Title: Escherichia coli aceA (Isocitrate lyase)

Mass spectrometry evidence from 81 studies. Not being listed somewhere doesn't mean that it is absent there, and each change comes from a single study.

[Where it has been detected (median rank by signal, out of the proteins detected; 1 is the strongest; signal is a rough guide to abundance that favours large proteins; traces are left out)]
biofilm | #6 of 2100 (2 studies, 4 to 8)
cultured cells (Escherichia coli with Escherichia phage hildybeyeler) | #8 of 2400 (1 study)
adhered cells | #24 of 1000 (1 study)
cultured cells (Escherichia coli with Piromyces finnis) | #57 of 1600 (1 study)
cultured cells | #86 of 1700 (63 studies, middle half 27 to 220)
cultured cells (Escherichia coli with Escherichia virus T7) | #340 of 2700 (1 study)
cultured cells (Escherichia coli with Eggerthella lenta) | #280 of 1300 (1 study)

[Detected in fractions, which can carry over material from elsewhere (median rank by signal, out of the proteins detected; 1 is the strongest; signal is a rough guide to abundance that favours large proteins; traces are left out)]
cultured cells, soluble high molecular weight fraction | #2 of 1800 (1 study)
cultured cells, 20S particles | #11 of 1100 (1 study)
cultured cells, Tris-soluble fraction | #12 of 830 (1 study)
cultured cells, soluble fraction | #20 of 2100 (1 study)
culture medium (Escherichia phage lambda with Escherichia coli) | #19 of 1500 (1 study)
cultured cells, outer membrane vesicles | #12 of 210 (1 study)
cultured cells, protein aggregates | #43 of 2400 (1 study)
cultured cells, membrane vesicles | #45 of 1500 (1 study)
cultured cells, membrane vesicles, gradient fraction 8 | #53 of 2000 (1 study)
cultured cells, 30S ribosomal particles | #42 of 1000 (1 study)
cultured cells, membrane vesicles, gradient fraction 11 | #65 of 1900 (1 study)
cultured cells, 40S particles | #51 of 1000 (1 study)
cultured cells, membrane vesicles, gradient fraction 10 | #64 of 1100 (1 study)
cultured cells, insoluble fraction | #110 of 1900 (3 studies, 8 to 170)
cultured cells, membrane vesicles, gradient fraction 7 | #130 of 2000 (1 study)
cultured cells, 50S ribosomal particles | #88 of 860 (1 study)
cultured cells, membranes | #130 of 1600 (2 studies, 120 to 130)
cultured cells, membrane vesicles, gradient fraction 6 | #220 of 2000 (1 study)
cultured cells, ribosomes | #160 of 660 (1 study)
cultured cells, membrane vesicles, gradient fraction 5 | #300 of 2000 (1 study)
cultured cells, membrane vesicles, gradient fraction 4 | #350 of 2000 (1 study)

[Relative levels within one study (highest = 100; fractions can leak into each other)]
fractions of cultured cells: membrane vesicles, gradient fraction 8 100, membrane vesicles 100, membrane vesicles, gradient fraction 11 76, membrane vesicles, gradient fraction 10 70, down to membrane vesicles, gradient fraction 4 32
fractions of cultured cells: Tris-soluble fraction 100, Tris/Triton X-100-soluble fraction 10, Tris/SDS-soluble fraction 2

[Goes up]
Escherichia coli MG1655 cells grown in LB; dnaKJ deletion vs wild type: 5x (n=2)
Escherichia coli MG1655 cells grown in LB; dnaKJ and lon deletion vs wild type: 2.7x (n=2)
Escherichia coli BW25113 cultures carrying the pMW118 vector; ssrA deletion vs wild type, both with pMW118 vector: 2x (n=3)
Escherichia coli K-12 cells; valine added vs no addition, editing-deficient IleRS with clpB deletion: 1.7x (n=4)
Escherichia coli K-12 cells; norvaline added vs no addition, editing-deficient IleRS with clpB deletion: 1.6x (n=4)
Escherichia coli K-12 cells; valine added vs no addition, editing-deficient IleRS: 1.5x (n=4)
uropathogenic Escherichia coli CFT073 cells grown in MOPS glucose minimal medium; fur ryhB double deletion vs wild type, anaerobic growth: 2x (n=3)
Escherichia coli K-12 MG1655 cells grown in MOPS glucose minimal medium; aerobic vs anaerobic growth, wild type: 1.8x (n=3)
Escherichia coli K-12 DH5α cells grown in M9LB medium; exponential phase vs lag phase: 1.8x (n=3)
OOPS interphase (protein-RNA adducts) from UV-cross-linked Escherichia coli K-12 DH5α cells grown in M9LB medium; exponential phase vs lag phase: 2.6x (n=3)
Escherichia coli K-12 MG1655 cells grown in Gutnick minimal medium and nitrogen-starved for 24 h; hfq deletion vs wild type: 2.3x (n=3)
Escherichia coli K-12 MG1655 cultures in minimal medium; 0.45 mM glyphosate from start (chronic) vs vehicle control: 1.6x (n=3)
Escherichia coli K-12 MG1655 cultures in minimal medium; 0.95 mM glyphosate from start (chronic) vs vehicle control: 4.5x (n=3)
soluble fraction of E. coli delta metC cells grown in minimal medium to stationary phase; Resc4 expression vs natural metC expression: 1.9x (n=3)

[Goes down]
Escherichia coli cells; pta mutant vs wild type: 14x (n=3)
Escherichia coli BW25113 total proteome; combined ettA, uup, yheS and ybiT deletion vs wild type: 1.6x (n=2)
Escherichia coli W3110 Δrha cells carrying a rhamnose-inducible expression vector, grown in LB; periplasmic hGH production (Hbp signal peptide) vs empty vector: 2.4x (n=3)
uropathogenic Escherichia coli CFT073 cells grown in MOPS glucose minimal medium; ryhB deletion vs wild type, anaerobic growth: 2.3x (n=3)
Escherichia coli K-12 cells growing in LB; 90 min outgrowth vs stationary phase (0 min): 4.9x (n=2)
extraintestinal pathogenic Escherichia coli strain UTI89 grown in LB to mid-log phase; miaA deletion vs wild type: 1.6x (n=3)
Escherichia coli MG1655 cultures grown to mid-log phase; relA spoT double mutant vs wild type: 3.3x (n=3)
Escherichia coli K-12 DH5α cells grown in M9LB medium; early stationary phase vs exponential phase: 1.5x (n=3)
OOPS interphase (protein-RNA adducts) from UV-cross-linked Escherichia coli K-12 DH5α cells grown in M9LB medium; early stationary phase vs exponential phase: 2.2x (n=3)
Escherichia coli K-12 MG1655 cells grown in Gutnick minimal medium and nitrogen-starved for 24 h; sdsR deletion vs wild type: 1.5x (n=3)
Escherichia coli K-12 cultures; reduced CM-AMP1 (sub-lethal) vs untreated: 2x (n=5)
Escherichia coli ATCC 25922 grown to early stationary phase in Mueller-Hinton broth; nitroxoline-resistant mutant M1 vs wild type: 1.7x (n=4)
Escherichia coli ATCC 25922 grown to early stationary phase in Mueller-Hinton broth; nitroxoline-resistant mutant M7 vs wild type: 1.8x (n=4)
Escherichia coli ATCC 25922 grown to early stationary phase in Mueller-Hinton broth; nitroxoline-resistant mutant M10 vs wild type: 7.5x (n=4)
Escherichia coli K-12 MG1655 cultures; lon E240K suppressor vs rnpA49 parent, both at 30 C: 2x (n=2)
Escherichia coli K-12 MG1655 cultures; lon E240K suppressor vs rnpA49 parent, both at 40 C: 2x (n=2)
Escherichia coli K-12 MG1655 cultures; 5x rnpA49 amplification vs rnpA49 parent, both at 30 C: 1.8x (n=2)
Escherichia coli K-12 MG1655 cultures; 5x rnpA49 amplification vs rnpA49 parent, both at 40 C: 1.9x (n=2)
Escherichia coli BW25113 cells grown anaerobically in LB with nitrate; tusA deletion vs wild type: 2.2x (n=3)
Escherichia coli ATCC 25922 cells grown in LB to early stationary phase; corramycin (0.125x MIC) vs DMSO: 4.6x (n=4)
Escherichia coli BW25113 cells grown in M9 minimal medium; glucose plus casamino acids vs glucose only, wild type: 6.2x (n=3)
Escherichia coli BW25113 cells grown in M9 minimal medium; glucose plus casamino acids vs glucose only, argR deletion: 4.3x (n=3)
Escherichia coli cells grown in M9 minimal medium; glucose plus casamino acids vs glucose only, strain LY177: 2.3x (n=3)
engineered fermentation-deficient Escherichia coli CM15 strain expressing the rBOX fatty-alcohol pathway, grown on glucose in M9 medium; evolved clones after 18 rounds of adaptive evolution vs starting unevolved strain: 1.7x (n=3)

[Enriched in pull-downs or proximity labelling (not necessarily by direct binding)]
pull-downs from Escherichia coli MG1655 lysate with immobilized DXPS-ABP 1 adducts; DXPS-ABP 1 adduct pull-down vs biotin control: 4.8x (n=3, technical repeats)

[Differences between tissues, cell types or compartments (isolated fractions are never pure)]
Escherichia coli K-12 MG1655 cells grown in LB to early stationary phase; Tris/Triton X-100-soluble fraction vs Tris-soluble fraction: 6.5x lower (n=3)
Escherichia coli K-12 MG1655 cells grown in LB to early stationary phase; Tris/SDS-soluble fraction vs Tris-soluble fraction: 57x lower (n=3)
Escherichia coli cultured cells; outer membrane vesicles vs parent whole bacteria: quantified only in OMVs (n=3)